Proteome of whole adult Caenorhabditis elegans across wild-type and BCAA-catabolism and E3-ligase mutant strains [1-285 of 5140]

Synchronized hermaphrodite worms were collected on day 1 of adulthood, washed free of bacterial food and lysed whole. Wild-type animals were pooled with several mutants: ivd-1 lacks isovaleryl-CoA dehydrogenase, which acts in leucine breakdown; bcat-1 lacks the branched-chain aminotransferase that performs the first step of branched-chain amino acid catabolism; a double mutant lacks both; and hecd-1 lacks a HECT-type E3 ubiquitin ligase.

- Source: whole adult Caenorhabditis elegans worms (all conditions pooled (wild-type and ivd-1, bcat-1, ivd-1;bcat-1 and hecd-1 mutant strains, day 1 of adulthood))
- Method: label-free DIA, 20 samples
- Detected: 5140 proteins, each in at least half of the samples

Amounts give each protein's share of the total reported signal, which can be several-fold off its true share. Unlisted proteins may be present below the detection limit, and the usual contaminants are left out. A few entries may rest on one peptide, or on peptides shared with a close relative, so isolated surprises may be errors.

rank	gene	protein	abundance (%)	found in
1	eef-1A.1	Elongation factor 1-alpha	2.7	20/20
2	act-1/act-3	Actin-1	2.2	20/20
3	ahcy-1	Adenosylhomocysteinase	1.7	20/20
4	ant-1.1	Adenine Nucleotide Translocator	1	20/20
5	atp-2	ATP synthase subunit beta, mitochondrial	0.78	20/20
6	rpl-7A	Large ribosomal subunit protein eL8	0.78	20/20
7	msp-152	Major sperm protein 152	0.74	20/20
8	eef-2	Elongation factor 2	0.73	20/20
9	rps-4	Small ribosomal subunit protein eS4	0.72	20/20
10	atp-1	ATP synthase subunit alpha, mitochondrial	0.72	20/20
11	vit-2	Vitellogenin-2	0.7	20/20
12	rps-2	Small ribosomal subunit protein uS5	0.68	20/20
13	rack-1	Small ribosomal subunit protein RACK1	0.66	20/20
14	rplp-0	Large ribosomal subunit protein uL10	0.65	20/20
15	vit-5	Vitellogenin-5	0.63	20/20
16	rpl-6	Large ribosomal subunit protein eL6	0.59	20/20
17	rpl-7	Large ribosomal subunit protein uL30	0.59	20/20
18	rps-20	Ribosomal Protein, Small subunit	0.57	20/20
19	ndk-1	Nucleoside diphosphate kinase	0.57	20/20
20	rpl-5	Large ribosomal subunit protein uL18	0.57	20/20
21	rps-3A	Small ribosomal subunit protein eS1	0.56	20/20
22	far-2	Fatty-acid and retinol-binding protein 2	0.55	20/20
23	rps-0	Small ribosomal subunit protein uS2	0.54	20/20
24	hsp-1	Heat shock protein hsp-1	0.54	20/20
25	CELE_Y37E3.8	Large ribosomal subunit protein uL15	0.48	20/20
26	rps-16	Small ribosomal subunit protein uS9	0.47	20/20
27	mlc-3	Myosin, essential light chain	0.47	20/20
28	rps-18	Ribosomal Protein, Small subunit	0.46	20/20
29	rpl-3	Large ribosomal subunit protein uL3	0.46	20/20
30	rps-14	Small ribosomal subunit protein uS11	0.46	20/20
31	rps-19	Small ribosomal subunit protein eS19	0.44	20/20
32	vit-6	Vitellogenin-6	0.44	20/20
33	rpl-4	Large ribosomal subunit protein uL4	0.42	20/20
34	rpl-26	Large ribosomal subunit protein uL24	0.41	20/20
35	rpl-36	Large ribosomal subunit protein eL36	0.41	20/20
36	rpl-18	Large ribosomal subunit protein eL18	0.41	20/20
37	rpl-21	Large ribosomal subunit protein eL21	0.4	20/20
38	rpl-23	Large ribosomal subunit protein uL14	0.4	20/20
39	rplp-1	Large ribosomal subunit protein P1	0.4	20/20
40	unc-54	Myosin-4	0.4	20/20
41	F46H5.3	Probable arginine kinase F46H5.3	0.39	20/20
42	rps-25	Small ribosomal subunit protein eS25	0.39	20/20
43	rps-12	Small ribosomal subunit protein eS12	0.38	20/20
44	rpl-13	Large ribosomal subunit protein eL13	0.38	20/20
45	hsp-90	Heat shock protein 90	0.37	20/20
46	rps-3	Small ribosomal subunit protein uS3	0.37	20/20
47	lev-11	Tropomyosin isoforms a/b/d/f	0.36	20/20
48	rps-23	Small ribosomal subunit protein uS12	0.36	20/20
49	rpl-22	Large ribosomal subunit protein eL22	0.35	20/20
50	rpl-35	Large ribosomal subunit protein uL29	0.35	20/20
51	vdac-1	Probable voltage-dependent anion-selective channel	0.35	20/20
52	dpy-27	Chromosome condensation protein dpy-27	0.35	20/20
53	rpl-9	Large ribosomal subunit protein uL6	0.35	20/20
54	rps-21	Small ribosomal subunit protein eS21	0.34	20/20
55	rps-9	Small ribosomal subunit protein uS4	0.34	20/20
56	rpl-18A	Large ribosomal subunit protein eL20	0.33	20/20
57	rpl-17	Large ribosomal subunit protein uL22	0.33	20/20
58	rpl-34	Ribosomal Protein, Large subunit	0.32	20/20
59	rpl-8	Large ribosomal subunit protein uL2	0.32	20/20
60	rpl-35A	Large ribosomal subunit protein eL33	0.32	20/20
61	rps-24	Ribosomal Protein, Small subunit	0.31	20/20
62	rpl-19	Large ribosomal subunit protein eL19	0.31	20/20
63	unc-15	Paramyosin	0.3	20/20
64	dct-16	DAF-16/FOXO Controlled, germline Tumor affecting	0.3	20/20
65	eef-1B.2	Probable elongation factor 1-beta/1-delta 2	0.3	20/20
66	hsp-3	Heat shock 70 kDa protein C	0.3	20/20
67	rps-8	Small ribosomal subunit protein eS8	0.3	20/20
68	attf-3	AT hook Transcription Factor family	0.3	20/20
69	rps-6	Small ribosomal subunit protein eS6	0.29	20/20
70	C06A8.3	SXP/RAL-2 family protein Ani s 5-like cation-binding domain-containing protein	0.29	20/20
71	tct-1	Translationally-controlled tumor protein homolog	0.29	20/20
72	cyn-7	Peptidyl-prolyl cis-trans isomerase 7	0.28	20/20
73	rpl-37A	Large ribosomal subunit protein eL43	0.28	20/20
74	rpl-30	Ribosomal Protein, Large subunit	0.28	20/20
75	far-1	Fatty-acid and retinol-binding protein 1	0.28	20/20
76	alh-8	Probable methylmalonate-semialdehyde/malonate-semialdehyde dehydrogenase [acylating], mitochondrial	0.28	20/20
77	mlc-1	Myosin regulatory light chain 1	0.27	20/20
78	pdi-2	Protein disulfide-isomerase 2	0.26	20/20
79	rpl-10L	Large ribosomal subunit protein uL16	0.25	20/20
80	tba-1	Tubulin alpha chain	0.25	20/20
81	rpl-38	Large ribosomal subunit protein eL38	0.25	20/20
82	lec-1	32 kDa beta-galactoside-binding lectin	0.25	20/20
83	hsp-60	Chaperonin homolog Hsp-60, mitochondrial	0.25	20/20
84	rpl-12	Large ribosomal subunit protein uL11	0.25	20/20
85	vit-3	Vitellogenin-3	0.25	20/20
86	CELE_Y43F8B.14	SNF2 N-terminal domain-containing protein	0.24	20/20
87	rps-5	Small ribosomal subunit protein uS7	0.24	20/20
88	C27B7.7	Ig-like and fibronectin type-III domain-containing protein C27B7.7	0.24	20/20
89	gdh-1	Glutamate dehydrogenase	0.23	20/20
90	ubq-2	Ubiquitin-ribosomal protein eL40 fusion protein	0.23	20/20
91	C50F2.2	CCHC-type domain-containing protein	0.23	19/20
92	CELE_F18A11.5	BTB domain-containing protein	0.23	20/20
93	rpl-14	Ribosomal Protein, Large subunit	0.23	20/20
94	rps-11	Ribosomal Protein, Small subunit	0.23	20/20
95	rpl-13A	Large ribosomal subunit protein uL13	0.22	20/20
96	rpl-11.2	Large ribosomal subunit protein uL5B	0.22	20/20
97	rps-27	Small ribosomal subunit protein eS27	0.22	20/20
98	mdh-2	Malate dehydrogenase, mitochondrial	0.22	20/20
99	eef-1G	Probable elongation factor 1-gamma	0.22	20/20
100	acdh-1	Acyl CoA DeHydrogenase	0.21	20/20
101	rpl-31	Large ribosomal subunit protein eL31	0.21	20/20
102	rpl-15	Large ribosomal subunit protein eL15	0.21	20/20
103	sams-1	Probable S-adenosylmethionine synthase 1	0.21	20/20
104	rps-22	Ribosomal Protein, Small subunit	0.21	20/20
105	tba-5	Tubulin alpha chain	0.21	20/20
106	rps-26	Small ribosomal subunit protein eS26	0.2	20/20
107	CELE_Y60A3A.8	DUF38 domain-containing protein	0.2	20/20
108	rpl-32	Ribosomal Protein, Large subunit	0.2	20/20
109	cts-1	Probable citrate synthase, mitochondrial	0.2	20/20
110	prdx-2	Peroxiredoxin prdx-2	0.2	20/20
111	CELE_F29C4.2	Mitochondrial cytochrome c oxidase subunit VIc/VIIs domain-containing protein	0.19	20/20
112	his-4	Histone H2B 2	0.19	20/20
113	rps-17	Small ribosomal subunit protein eS17	0.19	20/20
114	rpl-24	Large ribosomal subunit protein eL24	0.19	20/20
115	rps-13	Small ribosomal subunit protein uS15	0.18	20/20
116	rpl-10a	Large ribosomal subunit protein uL1	0.18	20/20
117	mel-32	Serine hydroxymethyltransferase	0.18	20/20
118	rplp-2.1	Large ribosomal subunit protein P2	0.18	20/20
119	lbp-6	Fatty acid-binding protein homolog 6	0.18	20/20
120	dim-1	Disorganized muscle protein 1	0.18	20/20
121	rps-7	Small ribosomal subunit protein eS7	0.17	20/20
122	F01G4.6	Phosphate carrier protein, mitochondrial	0.17	20/20
123	vha-13	V-type proton ATPase catalytic subunit A	0.17	20/20
124	pud-2.1	Protein Up-regulated in Daf-2(Gf)	0.17	20/20
125	atp-5	ATP synthase subunit	0.17	20/20
126	rpl-28	Large ribosomal subunit protein eL28	0.17	20/20
127	atp-4	ATP synthase subunit	0.17	20/20
128	rps-10	Ribosomal Protein, Small subunit	0.17	20/20
129	tbb-2	Tubulin beta-2 chain	0.17	20/20
130	vha-12	V-type proton ATPase subunit B 1	0.16	20/20
131	rpl-27	Large ribosomal subunit protein eL27	0.16	20/20
132	crt-1	Calreticulin	0.16	20/20
133	vha-8	V-type proton ATPase subunit E	0.16	20/20
134	fipr-21	FIP (Fungus-Induced Protein) Related	0.16	20/20
135	par-5	14-3-3-like protein 1	0.16	20/20
136	snu-13	Small nuclear ribonucleoprotein associated homolog 13	0.16	20/20
137	CELE_Y106G6D.2	Pre-mRNA-splicing factor SYF2	0.16	20/20
138	asp-1	Aspartic protease 1	0.16	20/20
139	nap-1	Nucleosome Assembly Protein	0.16	20/20
140	CELE_F44A2.5	MIF4G domain-containing protein	0.16	20/20
141	rps-28	Small ribosomal subunit protein eS28	0.16	20/20
142	pdi-3	Protein disulfide-isomerase	0.16	20/20
143	rpl-23A.2	Large ribosomal subunit protein uL23B	0.16	20/20
144	aldo-2	Fructose-bisphosphate aldolase 2	0.15	20/20
145	unc-87	Protein unc-87	0.15	20/20
146	enol-1	Enolase	0.15	20/20
147	nrde-2	Nuclear exosome regulator NRDE2	0.15	20/20
148	gfi-1	GEI-4 (Four) Interacting protein	0.15	20/20
149	atp-3	ATP synthase subunit	0.15	20/20
150	pmt-2	Phosphoethanolamine N-methyltransferase 2	0.15	20/20
151	CELE_T01H8.2	Serine racemase	0.14	20/20
152	tnt-2	TropoNin T	0.14	20/20
153	pdi-1	Protein disulfide-isomerase 1	0.14	20/20
154	cyc-2.1	Cytochrome c 2.1	0.14	20/20
155	cpn-3	Calponin-homology (CH) domain-containing protein	0.14	20/20
156	rpl-36A	Large ribosomal subunit protein eL42	0.14	20/20
157	clik-1	CaLponIn-liKe proteins	0.14	20/20
158	gpd-2	Glyceraldehyde-3-phosphate dehydrogenase 2	0.14	20/20
159	tsn-1	Tudor Staphylococcal Nuclease homolog	0.14	20/20
160	acdh-3	Acyl CoA DeHydrogenase	0.13	20/20
161	CELE_Y69A2AR.18	F-ATPase gamma subunit	0.13	20/20
162	mdh-1	Malate dehydrogenase, cytoplasmic	0.13	20/20
163	unc-27	Troponin I 2	0.13	20/20
164	ech-6	Probable enoyl-CoA hydratase, mitochondrial	0.12	20/20
165	pab-1	Polyadenylate-binding protein	0.12	20/20
166	sams-3	Probable S-adenosylmethionine synthase 3	0.12	20/20
167	idh-1	Isocitrate dehydrogenase	0.12	20/20
168	eat-6	Sodium/potassium-transporting ATPase subunit alpha	0.12	20/20
169	htz-1	Histone H2A.V	0.12	20/20
170	cgh-1	ATP-dependent RNA helicase cgh-1	0.12	20/20
171	tkt-1	TransKeTolase homolog	0.12	20/20
172	mai-2	ATPase inhibitor mai-2, mitochondrial	0.12	20/20
173	CELE_R07H5.8	Adenosine kinase	0.12	20/20
174	icd-2	Nascent polypeptide-associated complex subunit alpha	0.12	20/20
175	act-5	Actin	0.12	20/20
176	inf-1	Eukaryotic initiation factor 4A	0.12	20/20
177	ucr-1	Cytochrome b-c1 complex subunit 1, mitochondrial	0.12	20/20
178	hsp-6	Heat shock protein hsp-6	0.12	20/20
179	CELE_R09B3.3	RRM domain-containing protein	0.12	20/20
180	ilys-5	Invertebrate LYSozyme	0.12	20/20
181	pud-1.2	Protein Up-regulated in Daf-2(Gf)	0.11	20/20
182	cyn-5	Peptidyl-prolyl cis-trans isomerase 5	0.11	20/20
183	pck-2	Phosphoenolypyruvate CarboxyKinase	0.11	20/20
184	CELE_Y22D7AL.10	10 kDa heat shock protein, mitochondrial	0.11	20/20
185	aco-2	Probable aconitate hydratase, mitochondrial	0.11	20/20
186	vig-1	VIG (Drosophila Vasa Intronic Gene) ortholog	0.11	20/20
187	rps-27A	Ubiquitin-like protein 1-ribosomal protein eS31 fusion protein	0.11	20/20
188	CELE_W08E12.7	Peptidase M24 domain-containing protein	0.11	20/20
189	his-1	Histone H4	0.1	20/20
190	ftt-2	14-3-3-like protein 2	0.1	20/20
191	ifb-2	Intermediate filament protein ifb-2	0.1	20/20
192	vit-1	Vitellogenin-1	0.1	20/20
193	acbp-1	Acyl-CoA-binding protein homolog 1	0.1	20/20
194	hrpf-2	HnRNP F homolog	0.1	20/20
195	lec-2	32 kDa GBP	0.1	20/20
196	icd-1	Transcription factor BTF3 homolog	0.1	20/20
197	vgln-1	ViGiLN homolog	0.099	20/20
198	iff-1	Eukaryotic translation initiation factor 5A-1	0.098	20/20
199	tba-6	Tubulin alpha chain	0.098	20/20
200	car-1	Protein LSM14 homolog car-1	0.096	20/20
201	rpl-23A.1	Large ribosomal subunit protein uL23A	0.093	20/20
202	asb-2	ATP synthase F(0) complex subunit B2, mitochondrial	0.092	20/20
203	ran-1	GTP-binding nuclear protein ran-1	0.092	20/20
204	CELE_W01D2.1	Ribosomal protein L37	0.091	20/20
205	tag-232	Phosphofurin acidic cluster sorting protein 2	0.09	20/20
206	spe-5	V-type proton ATPase subunit B 2	0.09	20/20
207	his-71	Histone H3.3 type 1	0.089	20/20
208	tba-7	Tubulin alpha chain	0.089	20/20
209	rpl-29	60S ribosomal protein L29	0.089	20/20
210	suca-1	Succinate--CoA ligase [ADP-forming] subunit beta, mitochondrial	0.089	20/20
211	sca-1	Calcium-transporting ATPase	0.088	20/20
212	C29F7.1	CHK kinase-like domain-containing protein	0.088	20/20
213	rps-29	Ribosomal Protein, Small subunit	0.088	20/20
214	lec-6	Galectin	0.084	20/20
215	fib-1	rRNA 2'-O-methyltransferase fibrillarin	0.083	20/20
216	pat-10	Paralysed Arrest at Two-fold	0.083	20/20
217	sip-1	Stress-induced protein 1	0.082	20/20
218	C09F5.1	BRICHOS domain-containing protein C09F5.1	0.081	20/20
219	cct-2	T-complex protein 1 subunit beta	0.08	20/20
220	enpl-1	Endoplasmin homolog	0.08	20/20
221	asg-1	Probable ATP synthase subunit g 1, mitochondrial	0.08	20/20
222	alh-9	Putative aldehyde dehydrogenase family 7 member A1 homolog	0.08	20/20
223	dct-18	DAF-16/FOXO Controlled, germline Tumor affecting	0.079	20/20
224	kat-1	Acetyl-CoA acetyltransferase homolog, mitochondrial	0.079	20/20
225	npa-1	Nematode Polyprotein Allergen related	0.077	20/20
226	fln-1	FiLamiN (Actin binding protein) homolog	0.077	20/20
227	dld-1	Dihydrolipoyl dehydrogenase, mitochondrial	0.077	20/20
228	tpi-1	Triosephosphate isomerase	0.076	20/20
229	prdx-3	Probable peroxiredoxin prdx-3	0.076	20/20
230	ttr-15	Transthyretin-like protein 15	0.075	20/20
231	pars-2	Prolyl Amino-acyl tRNA Synthetase	0.074	20/20
232	nol-56	Nucleolar protein 56	0.074	20/20
233	C07D8.6	NADP-dependent oxidoreductase domain-containing protein	0.074	20/20
234	tald-1	Transaldolase	0.073	20/20
235	aco-1	Cytoplasmic aconitate hydratase	0.073	20/20
236	cct-7	Chaperonin Containing TCP-1	0.073	20/20
237	imb-3	IMportin Beta family	0.072	20/20
238	C30F12.5	AbLIM_anchor domain-containing protein	0.071	20/20
239	CELE_F23C8.5	Electron transfer flavoprotein subunit beta	0.071	20/20
240	CELE_F44G4.3	Uncharacterized protein	0.071	20/20
241	pfn-1	Profilin-1	0.07	20/20
242	cey-2	C. Elegans Y-box	0.07	20/20
243	gta-1	Probable 4-aminobutyrate aminotransferase, mitochondrial	0.07	20/20
244	ccpp-1	Cytosolic carboxypeptidase 1	0.07	20/20
245	ola-1	Obg-like ATPase 1	0.07	20/20
246	msra-1	Methionine Sulfoxide Reductase A	0.07	20/20
247	let-754	Adenylate kinase	0.069	20/20
248	dyn-1	Dynamin	0.069	20/20
249	sec-61	Yeast SEC homolog	0.068	20/20
250	tba-2	Tubulin alpha-2 chain	0.067	20/20
251	F27D4.1	Probable electron transfer flavoprotein subunit alpha, mitochondrial	0.067	20/20
252	idha-1	Probable isocitrate dehydrogenase [NAD] subunit alpha, mitochondrial	0.065	20/20
253	dss-1	Probable 26S proteasome complex subunit dss-1	0.065	20/20
254	CELE_F59E12.8	PBPb domain-containing protein	0.064	20/20
255	calu-1	CALUmenin (Calcium-binding protein) homolog	0.064	20/20
256	vit-4	Vitellogenin-4	0.064	20/20
257	pyk-1	Pyruvate kinase	0.064	20/20
258	CELE_F10C2.5	alpha-1,2-Mannosidase	0.063	20/20
259	ctsa-1.1	Serine carboxypeptidase ctsa-1.1	0.062	20/20
260	tni-4	Troponin I 4	0.062	20/20
261	mccc-2	Probable methylcrotonoyl-CoA carboxylase beta chain, mitochondrial	0.062	20/20
262	aka-1	A Kinase Anchor protein	0.062	20/20
263	alh-1	ALdehyde deHydrogenase	0.061	20/20
264	oatr-1	Probable ornithine aminotransferase, mitochondrial	0.061	20/20
265	fkb-5	Peptidylprolyl isomerase	0.06	20/20
266	CELE_ZC247.1	63 kDa sperm flagellar membrane protein	0.06	20/20
267	npp-15	Nuclear pore complex protein 15	0.06	20/20
268	myo-3	Myosin-3	0.06	20/20
269	unc-33	Protein unc-33	0.059	20/20
270	hsp-110	Heat shock protein 110	0.059	20/20
271	CELE_T22F3.3	Alpha-1,4 glucan phosphorylase	0.059	20/20
272	CELE_T23E7.2	Aggrecan core protein	0.059	20/20
273	abcf-2	ABC transporter, class F	0.059	20/20
274	ril-1	RNAi-Induced Longevity	0.058	20/20
275	cdc-48.2	Transitional endoplasmic reticulum ATPase homolog 2	0.058	20/20
276	ule-4	UPF0375 protein ule-4	0.058	20/20
277	prmt-1	Protein arginine N-methyltransferase 1	0.058	20/20
278	R05D3.6	Putative ATP synthase subunit epsilon, mitochondrial	0.057	20/20
279	lec-5	Galectin	0.057	20/20
280	CELE_T08H10.1	NADP-dependent oxidoreductase domain-containing protein	0.057	20/20
281	daf-41	Co-chaperone protein daf-41	0.057	20/20
282	ucr-11	Ubiquinol-Cytochrome c oxidoReductase complex	0.057	20/20
283	CELE_Y71F9AL.9	CUE domain-containing protein	0.056	20/20
284	rps-30	40S ribosomal protein S30	0.056	20/20
285	C24A3.2	Neuropeptide-like peptide 36	0.056	20/20

Translation elongation factors, actin and many ribosomal subunits lead the list, alongside mitochondrial ATP synthase and the adenine nucleotide translocator. Yolk vitellogenins and a major sperm protein also rank high, as expected in young adult hermaphrodites that carry sperm and load oocytes with yolk. Body-wall muscle proteins such as myosin heavy chain unc-54, tropomyosin and arginine kinase reflect the worm's musculature. Values are each protein's share of the total measured intensity, not absolute amounts.